**PARP3 (Poly [ADP-ribose] polymerase), Sus scrofa [I3LJ55]**

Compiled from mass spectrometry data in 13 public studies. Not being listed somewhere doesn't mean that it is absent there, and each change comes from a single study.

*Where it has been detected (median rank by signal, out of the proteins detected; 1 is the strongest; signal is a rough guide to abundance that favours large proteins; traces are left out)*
- stomach fundus  #1000 of 2400 (1 study)
- pancreatic ductal organoids  #2000 of 8300 (1 study)
- duodenum  #1300 of 3500 (1 study)
- anterior pituitary cells  #1800 of 6400 (1 study)
- granulosa cells  #1400 of 3700 (2 studies, 1100 to 1700)
- endometrium  #2400 of 5100 (1 study)
- lung  #2600 of 6100 (1 study)
- jejunum  #2000 of 3500 (1 study)
- stomach pylorus  #2000 of 3000 (1 study)
- cecum  #2300 of 3500 (1 study)
- lung  #2900 of 4600 (1 study)
- longissimus dorsi muscle  #3100 of 5100 (1 study)
- right atrium  #3500 of 5200 (1 study)
- right ventricle  #3500 of 5000 (1 study)
- pancreas  #4200 of 6500 (2 studies, 3900 to 4400)

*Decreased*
- jejunum of 7-day-old piglets; PEDV infection vs uninfected control: 2x (n=7)
- longissimus dorsi muscle of large-body Lijiang pigs; 6 months vs 0 months old, large-body Lijiang pigs: 2.4x (n=3)